Title: Calcium uptake protein 1 homolog, mitochondrial (MICU1) in Drosophila melanogaster [A2VEI2]

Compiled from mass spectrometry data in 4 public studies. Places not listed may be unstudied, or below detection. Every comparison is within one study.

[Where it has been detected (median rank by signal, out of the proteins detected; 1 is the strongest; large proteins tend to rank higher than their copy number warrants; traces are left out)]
- head; #3500 of 5800 (2 studies, 3300 to 3700)
- prepupa; #4200 of 6900 (1 study)

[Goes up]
- heterozygous atg2 mutation vs mtDNA mutator alone [whole third instar Drosophila melanogaster larvae]: 1.6x (n=4)